== Saccharomyces cerevisiae OST1 – Dolichyl-diphosphooligosaccharide--protein glycosyltransferase subunit 1 [P41543] ==

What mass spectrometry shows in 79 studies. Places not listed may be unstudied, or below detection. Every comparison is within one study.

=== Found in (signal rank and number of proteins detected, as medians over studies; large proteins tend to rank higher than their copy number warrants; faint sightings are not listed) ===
• meiotic cells	no. 900 of 2600 (1 study)
• cultured cells	no. 1200 of 3300 (63 studies, middle half 880 to 1500)
• colonies	no. 1500 of 2500 (1 study)

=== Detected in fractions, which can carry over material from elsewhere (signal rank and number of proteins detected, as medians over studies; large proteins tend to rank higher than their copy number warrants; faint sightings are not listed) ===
• cultured cells, vacuolar membrane	no. 110 of 2600 (1 study)
• cultured cells, ER membranes, Rtn1 immunoisolation	no. 110 of 1600 (1 study)
• cultured cells, 6,000 g pellet	no. 240 of 4000 (1 study)
• cultured cells, 1,000 g pellet	no. 370 of 3900 (1 study)
• cultured cells, 3,000 g pellet	no. 380 of 3900 (1 study)
• cultured cells, vacuoles	no. 290 of 2000 (2 studies, 260 to 320)
• cultured cells, 12,000 g pellet	no. 400 of 3600 (1 study)
• cultured cells, carbonate-washed membranes	no. 430 of 2900 (1 study)
• cultured cells, insoluble fraction	no. 470 of 3000 (2 studies, 390 to 540)
• cultured cells, mitochondria	no. 480 of 3000 (3 studies, 290 to 630)
• cultured cells, nucleus	no. 540 of 3300 (1 study)
• cultured cells, ribosomes	no. 500 of 1900 (1 study)
• cultured cells, 24,000 g pellet	no. 960 of 3400 (1 study)
• cultured cells, crude membranes	no. 1000 of 3500 (1 study)

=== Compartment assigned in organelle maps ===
• endoplasmic reticulum	yeast cells

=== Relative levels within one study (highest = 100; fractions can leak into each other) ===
• fractions of cultured cells: ER membranes, Rtn1 immunoisolation 100, carbonate-washed membranes 17, crude membranes 8, whole 3
• fractions of cultured cells: 6,000 g pellet 100, 3,000 g pellet 76, 1,000 g pellet 74, 12,000 g pellet 44, down to 24,000 g pellet 13

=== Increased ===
• Saccharomyces cerevisiae chemostat cultures at dilution rate 0.2 per hour; nitrogen limitation (C/N 30) vs carbon limitation: 2× (n=2)
• Saccharomyces cerevisiae chemostat cultures at dilution rate 0.2 per hour; nitrogen limitation (C/N 50) vs carbon limitation: 2.6× (n=2)
• Saccharomyces cerevisiae chemostat cultures at dilution rate 0.2 per hour; nitrogen limitation (C/N 115) vs carbon limitation: 2.9× (n=2)
• Saccharomyces cerevisiae cells grown on synthetic minimal glucose medium for 24 h; PMR1 deletion vs wild type: 1.4× (n=3)

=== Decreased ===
• Saccharomyces cerevisiae cells; 42 °C for 60 min vs 25 °C, Hsf1-depleted Msn2/4-deleted cells: 2× (n=3)
• Saccharomyces cerevisiae cells; 37 °C for 60 min vs 25 °C, Hsf1-depleted Msn2/4-deleted cells: 1.8× (n=3)
• clarified lysate of Saccharomyces cerevisiae BY4742 cells from log-phase culture; desiccated and rehydrated soluble fraction vs total lysate: 20× (n=3)

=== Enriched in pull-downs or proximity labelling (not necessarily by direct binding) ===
• anti-GFP pull-downs from Saccharomyces cerevisiae cells grown in galactose medium; Hsp78-GFP pull-down vs control pull-down: quantified only in WT Hsp78-GFP (n=4)
• anti-ALFA pull-downs from Saccharomyces cerevisiae cells; ALFA-tagged Lcb1 pull-down vs untagged control pull-down: 4.2× (n=3)
• anti-ALFA pull-downs from Saccharomyces cerevisiae cells; ALFA-tagged Lcb1 lacking transmembrane helix 1 pull-down vs untagged control pull-down: 2.3× (n=3)

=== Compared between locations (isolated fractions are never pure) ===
• Saccharomyces cerevisiae cells expressing Elo3 bait grown in SCD complete medium; Elo3-isolated ER membranes vs whole cell lysate: 11× higher (n=3)
• Saccharomyces cerevisiae cells expressing Rtn1 bait grown in SCD complete medium; Rtn1-isolated ER membranes vs whole cell lysate: 8.4× higher (n=3)